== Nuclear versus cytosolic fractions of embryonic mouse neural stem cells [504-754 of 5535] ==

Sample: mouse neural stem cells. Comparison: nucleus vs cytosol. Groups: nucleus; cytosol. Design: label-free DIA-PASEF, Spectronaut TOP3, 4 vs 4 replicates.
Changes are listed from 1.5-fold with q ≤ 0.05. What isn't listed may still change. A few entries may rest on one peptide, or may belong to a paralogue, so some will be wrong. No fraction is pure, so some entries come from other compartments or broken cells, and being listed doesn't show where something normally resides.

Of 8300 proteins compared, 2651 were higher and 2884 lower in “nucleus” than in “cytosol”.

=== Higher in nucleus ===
Kmt2d, Histone-lysine N-methyltransferase 2D [13×, 4/4 agree]
Hnrnpc, Heterogeneous nuclear ribonucleoproteins C1/C2 [13×, 4/4 agree]
Msantd3, Myb/SANT-like DNA-binding domain-containing protein 3 [13×, 4/4 agree]
H3c2, Histone H3.2 [13×, 4/4 agree]
Phf21a, PHD finger protein 21A [13×, 4/4 agree]
Senp7, Sentrin-specific protease 7 [13×, 4/4 agree]
Cstf3, Cleavage stimulation factor subunit 3 [13×, 4/4 agree]
Cgn, Cingulin [13×, 4/4 agree]
Nol6, Nucleolar protein 6 [13×, 4/4 agree]
Stag2, Cohesin subunit SA-2 [13×, 4/4 agree]
Ndc1, Nucleoporin NDC1 [13×, 4/4 agree]
Neurod2, Neurogenic differentiation factor 2 [13×, 4/4 agree]
Hnrnpl, Heterogeneous nuclear ribonucleoprotein L [13×, 4/4 agree]
Rnf213, E3 ubiquitin-protein ligase RNF213 [13×, 4/4 agree]
Mta3, Metastasis-associated protein MTA3 [13×, 4/4 agree]
Kansl1, KAT8 regulatory NSL complex subunit 1 [12×, 4/4 agree]
Smarca2, SWI/SNF-related matrix-associated actin-dependent regulator of chromatin subfamily A member 2 [12×, 4/4 agree]
Plekha7, Pleckstrin homology domain-containing family A member 7 [12×, 4/4 agree]
Fbl, rRNA 2'-O-methyltransferase fibrillarin [12×, 4/4 agree]
Sirt6, NAD-dependent protein deacylase sirtuin-6 [12×, 4/4 agree]
Pdcd11, Protein RRP5 homolog [12×, 4/4 agree]
Arid1b, AT-rich interactive domain-containing protein 1B [12×, 4/4 agree]
Foxp4, Forkhead box protein P4 [12×, 4/4 agree]
Phf14, PHD finger protein 14 [12×, 4/4 agree]
Mnt, Max-binding protein MNT [12×, 4/4 agree]
Stag1, Cohesin subunit SA-1 [12×, 4/4 agree]
Bicra, BRD4-interacting chromatin-remodeling complex-associated protein [12×, 4/4 agree]
Nr2f1, COUP transcription factor 1 [12×, 4/4 agree]
Znf532, Zinc finger protein 532 [12×, 4/4 agree]
Srek1, Splicing regulatory glutamine/lysine-rich protein 1 [12×, 4/4 agree]
Lmna, Prelamin-A/C [12×, 4/4 agree]
Orc5, Origin recognition complex subunit 5 [12×, 4/4 agree]
Dnmt1, DNA (cytosine-5)-methyltransferase 1 [12×, 4/4 agree]
Znf219, Zinc finger protein 219 [12×, 4/4 agree]
Safb, Scaffold attachment factor B1 [12×, 4/4 agree]
Nsd2, Histone-lysine N-methyltransferase NSD2 [12×, 4/4 agree]
Tpx2, Targeting protein for Xklp2 [12×, 4/4 agree]
Prpf40a, Pre-mRNA-processing factor 40 homolog A [12×, 4/4 agree]
Znf687, Zinc finger protein 687 [12×, 4/4 agree]
Kat6b, Histone acetyltransferase KAT6B [12×, 4/4 agree]
Tcof1, Treacle protein [12×, 4/4 agree]
Myef2, Myelin expression factor 2 [12×, 4/4 agree]
Nop2, 28S rRNA (cytosine-C(5))-methyltransferase [12×, 4/4 agree]
Ncoa6, Nuclear receptor coactivator 6 [12×, 4/4 agree]
Terf2, Telomeric repeat-binding factor 2 [11×, 4/4 agree]
St18, Suppression of tumorigenicity 18 protein [11×, 4/4 agree]
Lemd3, Inner nuclear membrane protein Man1 [11×, 4/4 agree]
Nup160, Nuclear pore complex protein Nup160 [11×, 4/4 agree]
Epc2, Enhancer of polycomb homolog 2 [11×, 4/4 agree]
Zbtb14, Zinc finger and BTB domain-containing protein 14 [11×, 4/4 agree]
Sfpq, Splicing factor, proline- and glutamine-rich [11×, 4/4 agree]
Vrk1, Serine/threonine-protein kinase VRK1 [11×, 4/4 agree]
Khdrbs1, KH domain-containing, RNA-binding, signal transduction-associated protein 1 [11×, 4/4 agree]
Tmem164, Transmembrane protein 164 [11×, 3/3 agree]
Lrrc59, Leucine-rich repeat-containing protein 59 [11×, 4/4 agree]
Mre11, Double-strand break repair protein MRE11 [11×, 4/4 agree]
Znf326, DBIRD complex subunit ZNF326 [11×, 4/4 agree]
Adnp2, Activity-dependent neuroprotector homeobox protein 2 [11×, 4/4 agree]
Hells, Lymphocyte-specific helicase [11×, 4/4 agree]
Pgap1, GPI inositol-deacylase [11×, 4/4 agree]
Kansl3, KAT8 regulatory NSL complex subunit 3 [11×, 4/4 agree]
Znf516, Zinc finger protein 516 [11×, 4/4 agree]
Acin1, Apoptotic chromatin condensation inducer in the nucleus [11×, 4/4 agree]
Mybbp1a, Myb-binding protein 1A [11×, 4/4 agree]
Yeats4, YEATS domain-containing protein 4 [11×, 4/4 agree]
Yeats2, YEATS domain-containing protein 2 [11×, 4/4 agree]
Nup107, Nuclear pore complex protein Nup107 [11×, 4/4 agree]
Pnn, Pinin [11×, 4/4 agree]
Srfbp1, Serum response factor-binding protein 1 [11×, 4/4 agree]
Nbn, Nibrin [11×, 4/4 agree]
Mki67, Proliferation marker protein Ki-67 [11×, 4/4 agree]
Cebpz, CCAAT/enhancer-binding protein zeta [11×, 4/4 agree]
Ccbe1, Collagen and calcium-binding EGF domain-containing protein 1 [11×, 4/4 agree]
Sec61g, Protein transport protein Sec61 subunit gamma [10×, 4/4 agree]
Vps72, Vacuolar protein sorting-associated protein 72 homolog [10×, 4/4 agree]
Uhrf2, E3 ubiquitin-protein ligase UHRF2 [10×, 4/4 agree]
Nop58, Nucleolar protein 58 [10×, 4/4 agree]
Nono, Non-POU domain-containing octamer-binding protein [10×, 4/4 agree]
Raver1, Ribonucleoprotein PTB-binding 1 [10×, 4/4 agree]
Orc2, Origin recognition complex subunit 2 [10×, 4/4 agree]
Mogs, Mannosyl-oligosaccharide glucosidase [10×, 4/4 agree]
Ddx21, Nucleolar RNA helicase 2 [10×, 4/4 agree]
Mga, MAX gene-associated protein [10×, 4/4 agree]
Znf536, Zinc finger protein 536 [10×, 4/4 agree]

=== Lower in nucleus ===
Pts, 6-pyruvoyl tetrahydrobiopterin synthase [17×, 2/2 agree]
Ttll12, Tubulin--tyrosine ligase-like protein 12 [17×, 4/4 agree]
Ipo11, Importin-11 [17×, 4/4 agree]
Nans, N-acetylneuraminate-9-phosphate synthase [17×, 4/4 agree]
Anp32e, Acidic leucine-rich nuclear phosphoprotein 32 family member E [17×, 4/4 agree]
Ctps1, CTP synthase 1 [17×, 4/4 agree]
Ptprq, Phosphatidylinositol phosphatase PTPRQ [17×, 2/2 agree]
Aars1, Alanine--tRNA ligase, cytoplasmic [17×, 4/4 agree]
Itpa, Inosine triphosphate pyrophosphatase [17×, 4/4 agree]
Enoph1, Enolase-phosphatase E1 [17×, 4/4 agree]
Lasp1, LIM and SH3 domain protein 1 [17×, 4/4 agree]
Ppp1r7, Protein phosphatase 1 regulatory subunit 7 [17×, 4/4 agree]
Fto, Alpha-ketoglutarate-dependent dioxygenase FTO [17×, 4/4 agree]
Pfkl, ATP-dependent 6-phosphofructokinase, liver type [17×, 4/4 agree]
Ube2r2, Ubiquitin-conjugating enzyme E2 R2 [17×, 4/4 agree]
Snx29, Sorting nexin-29 [17×, 3/3 agree]
Tsnax, Translin-associated protein X [17×, 4/4 agree]
Cndp2, Cytosolic non-specific dipeptidase [16×, 4/4 agree]
Adss2, Adenylosuccinate synthetase isozyme 2 [16×, 4/4 agree]
Idh1, Isocitrate dehydrogenase [NADP] cytoplasmic [16×, 4/4 agree]
Myg1, MYG1 exonuclease [16×, 4/4 agree]
Nit2, Omega-amidase NIT2 [16×, 4/4 agree]
Nsfl1c, NSFL1 cofactor p47 [16×, 4/4 agree]
Gmfb, Glia maturation factor beta [16×, 4/4 agree]
Esd, S-formylglutathione hydrolase [16×, 4/4 agree]
Ddah2, Putative hydrolase DDAH2 [16×, 4/4 agree]
Nrdc, Nardilysin [16×, 4/4 agree]
Ranbp3, Ran-binding protein 3 [16×, 4/4 agree]
Osgep, tRNA N6-adenosine threonylcarbamoyltransferase [16×, 4/4 agree]
Nudt3, Diphosphoinositol polyphosphate phosphohydrolase 1 [16×, 3/3 agree]
Acp1, Low molecular weight phosphotyrosine protein phosphatase [16×, 4/4 agree]
Pgp, Glycerol-3-phosphate phosphatase [16×, 4/4 agree]
Cad, Multifunctional protein CAD [16×, 4/4 agree]
Nt5c3b, 7-methylguanosine phosphate-specific 5'-nucleotidase [16×, 4/4 agree]
Ptpa, Serine/threonine-protein phosphatase 2A activator [16×, 4/4 agree]
Rbp1, Retinol-binding protein 1 [16×, 4/4 agree]
Tiprl, TIP41-like protein [16×, 4/4 agree]
Acot7, Cytosolic acyl coenzyme A thioester hydrolase [16×, 4/4 agree]
Pdxp, Chronophin [16×, 4/4 agree]
Gsta4, Glutathione S-transferase A4 [16×, 4/4 agree]
Ate1, Arginyl-tRNA--protein transferase 1 [16×, 3/3 agree]
Sfr1, Swi5-dependent recombination DNA repair protein 1 homolog [16×, 4/4 agree]
Ube2v1, Ubiquitin-conjugating enzyme E2 variant 1 [16×, 4/4 agree]
Gstp1, Glutathione S-transferase P 1 [15×, 4/4 agree]
Nampt, Nicotinamide phosphoribosyltransferase [15×, 4/4 agree]
Apeh, Acylamino-acid-releasing enzyme [15×, 4/4 agree]
Oga, Protein O-GlcNAcase [15×, 4/4 agree]
Fbxo22, F-box only protein 22 [15×, 4/4 agree]
Mcmbp, Mini-chromosome maintenance complex-binding protein [15×, 4/4 agree]
Fkbp1a, Peptidyl-prolyl cis-trans isomerase FKBP1A [15×, 4/4 agree]
Arl3, ADP-ribosylation factor-like protein 3 [15×, 4/4 agree]
Ppa1, Inorganic pyrophosphatase [15×, 4/4 agree]
Jmjd7, Bifunctional peptidase and (3S)-lysyl hydroxylase Jmjd7 [15×, 3/3 agree]
Crkl, Crk-like protein [15×, 4/4 agree]
Psmg4, Proteasome assembly chaperone 4 [15×, 4/4 agree]
Ldhb, L-lactate dehydrogenase B chain [15×, 4/4 agree]
Psmd5, 26S proteasome non-ATPase regulatory subunit 5 [15×, 4/4 agree]
Psmg3, Proteasome assembly chaperone 3 [15×, 4/4 agree]
Sms, Spermine synthase [15×, 4/4 agree]
Cpne3, Copine-3 [15×, 4/4 agree]
Csad, Cysteine sulfinic acid decarboxylase [15×, 2/2 agree]
Prdx6, Peroxiredoxin-6 [15×, 4/4 agree]
Ppp1r14b, Protein phosphatase 1 regulatory subunit 14B [15×, 4/4 agree]
Cmpk1, UMP-CMP kinase [14×, 4/4 agree]
Gmppb, Mannose-1-phosphate guanylyltransferase catalytic subunit beta [14×, 4/4 agree]
Ube2k, Ubiquitin-conjugating enzyme E2 K [14×, 4/4 agree]
Dstn, Destrin [14×, 4/4 agree]
Ppp5c, Serine/threonine-protein phosphatase 5 [14×, 4/4 agree]
Fasn, Fatty acid synthase [14×, 4/4 agree]
Dph7, Diphthine methyltransferase [14×, 3/3 agree]
Arhgdia, Rho GDP-dissociation inhibitor 1 [14×, 4/4 agree]
Prdx1, Peroxiredoxin-1 [14×, 4/4 agree]
Rfk, Riboflavin kinase [14×, 4/4 agree]
Rnh1, Ribonuclease inhibitor [14×, 4/4 agree]
Ptms, Parathymosin [14×, 4/4 agree]
Vcan, Versican core protein [14×, 4/4 agree]
Clns1a, Methylosome subunit pICln [14×, 4/4 agree]
Psme4, Proteasome activator complex subunit 4 [14×, 4/4 agree]
Dnajc24, DnaJ homolog subfamily C member 24 [14×, 2/2 agree]
Adissp, Adipose-secreted signaling protein [14×, 4/4 agree]
Nudt2, Bis(5'-nucleosyl)-tetraphosphatase [asymmetrical] [14×, 4/4 agree]
Czib, CXXC motif containing zinc binding protein [14×, 4/4 agree]
Tbcd, Tubulin-specific chaperone D [14×, 4/4 agree]

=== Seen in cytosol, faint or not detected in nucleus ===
Rcan3, Calcipressin-3 [4/4 replicates]
Eif4ebp1, Eukaryotic translation initiation factor 4E-binding protein 1 [4/4 replicates]
Sat2, Thialysine N-epsilon-acetyltransferase [4/4 replicates]
Dbndd1, Dysbindin domain-containing protein 1 [4/4 replicates]
Setmar, Histone-lysine N-methyltransferase SETMAR [4/4 replicates]
Pla2g4a, Cytosolic phospholipase A2 [4/4 replicates]
Cryl1, Lambda-crystallin homolog [4/4 replicates]
Cbs, Cystathionine beta-synthase [4/4 replicates]
Fhit, Bis(5'-adenosyl)-triphosphatase [4/4 replicates]
Styx, Serine/threonine/tyrosine-interacting protein [4/4 replicates]
Rilpl2, RILP-like protein 2 [4/4 replicates]
Bivm, Basic immunoglobulin-like variable motif-containing protein [4/4 replicates]
Nudt15, Nucleotide triphosphate diphosphatase NUDT15 [4/4 replicates]
Pik3cb, Phosphatidylinositol 4,5-bisphosphate 3-kinase catalytic subunit beta isoform [4/4 replicates]
Socs2, Suppressor of cytokine signaling 2 [4/4 replicates]
Dusp4, Dual specificity protein phosphatase 4 [4/4 replicates]
Rab11fip3, Rab11 family-interacting protein 3 [4/4 replicates]
Znf526, Zinc finger protein 526 [4/4 replicates]
Asb1, Ankyrin repeat and SOCS box protein 1 [4/4 replicates]
Prr5l, Proline-rich protein 5-like [4/4 replicates]
Fbxo4, F-box only protein 4 [4/4 replicates]
Lyst, Lysosomal-trafficking regulator [4/4 replicates]
Rfesd, Rieske domain-containing protein [4/4 replicates]
Ggact, Gamma-glutamylaminecyclotransferase [4/4 replicates]
Rrm2b, Ribonucleoside-diphosphate reductase subunit M2 B [4/4 replicates]
Mapk6, Mitogen-activated protein kinase 6 [4/4 replicates]
Tank, TRAF family member-associated NF-kappa-B activator [4/4 replicates]
Ndrg4, Protein NDRG4 [4/4 replicates]
Usp13, Ubiquitin carboxyl-terminal hydrolase 13 [4/4 replicates]
Tbc1d32, Protein broad-minded [4/4 replicates]
Fbxw2, F-box/WD repeat-containing protein 2 [4/4 replicates]
Intu, Protein inturned [4/4 replicates]
Tmem50a, Transmembrane protein 50A [4/4 replicates]
Pygo1, Pygopus homolog 1 [4/4 replicates]
Tepsin, AP-4 complex accessory subunit Tepsin [4/4 replicates]
Myd88, Myeloid differentiation primary response protein MyD88 [4/4 replicates]
Dop1a, Protein DOP1A [4/4 replicates]
Sergef, Secretion-regulating guanine nucleotide exchange factor [4/4 replicates]
Pik3r3, Phosphatidylinositol 3-kinase regulatory subunit gamma [4/4 replicates]
Apobec3, DNA dC->dU-editing enzyme APOBEC-3 [4/4 replicates]
Tbccd1, TBCC domain-containing protein 1 [4/4 replicates]
Fbxl21, F-box/LRR-repeat protein 21 [4/4 replicates]
Fbxw5, F-box/WD repeat-containing protein 5 [4/4 replicates]
Rccd1, RCC1 domain-containing protein 1 [4/4 replicates]
Lins1, Protein Lines homolog 1 [4/4 replicates]
Ppp2r3d, Serine/threonine-protein phosphatase 2A regulatory subunit B'' subunit delta [4/4 replicates]
Rusc1, AP-4 complex accessory subunit RUSC1 [4/4 replicates]
Rin2, Ras and Rab interactor 2 [4/4 replicates]
Trmt13, tRNA:m(4)X modification enzyme TRM13 homolog [4/4 replicates]
Lcmt2, tRNA wybutosine-synthesizing protein 4 [4/4 replicates]
Tfec, Transcription factor EC [4/4 replicates]
Naprt, Nicotinate phosphoribosyltransferase [4/4 replicates]
Elac1, Zinc phosphodiesterase ELAC protein 1 [4/4 replicates]
Irak1, Interleukin-1 receptor-associated kinase 1 [4/4 replicates]
Fdxacb1, Ferredoxin-fold anticodon-binding domain-containing protein 1 homolog [4/4 replicates]
Fggy, FGGY carbohydrate kinase domain-containing protein [4/4 replicates]
Atg4c, Cysteine protease ATG4C [4/4 replicates]
Lrrc28, Leucine-rich repeat-containing protein 28 [4/4 replicates]
Pnrc2, Proline-rich nuclear receptor coactivator 2 [4/4 replicates]
Znf287, Zinc finger protein 287 [4/4 replicates]
Ier5, Immediate early response gene 5 protein [4/4 replicates]
Shd, SH2 domain-containing adapter protein D [4/4 replicates]
Tent4a, Terminal nucleotidyltransferase 4A [4/4 replicates]
Eef2kmt, Protein-lysine N-methyltransferase EEF2KMT [4/4 replicates]
Znf667, Zinc finger protein 667 [4/4 replicates]
Siah1b, E3 ubiquitin-protein ligase SIAH1B [4/4 replicates]
Nadsyn1, Glutamine-dependent NAD(+) synthetase [4/4 replicates]
Sos2, Son of sevenless homolog 2 [4/4 replicates]
Abtb2, Ankyrin repeat and BTB/POZ domain-containing protein 2 [4/4 replicates]
Polh, DNA polymerase eta [4/4 replicates]
Stk36, Serine/threonine-protein kinase 36 [4/4 replicates]
Csrnp2, Cysteine/serine-rich nuclear protein 2 [4/4 replicates]
Ccser2, Serine-rich coiled-coil domain-containing protein 2 [4/4 replicates]
Fabp3, Fatty acid-binding protein, heart [4/4 replicates]
Hebp2, Heme-binding protein 2 [4/4 replicates]
Pycard, Apoptosis-associated speck-like protein containing a CARD [4/4 replicates]
Ttc32, Tetratricopeptide repeat protein 32 [4/4 replicates]
Polm, DNA-directed DNA/RNA polymerase mu [4/4 replicates]
Troap, Tastin [4/4 replicates]
Srr, Serine racemase [4/4 replicates]
Ubash3b, Ubiquitin-associated and SH3 domain-containing protein B [4/4 replicates]
Fbxo2, F-box only protein 2 [4/4 replicates]
Casd1, N-acetylneuraminate (7)9-O-acetyltransferase [4/4 replicates]
Pacsin1, Protein kinase C and casein kinase substrate in neurons protein 1 [4/4 replicates]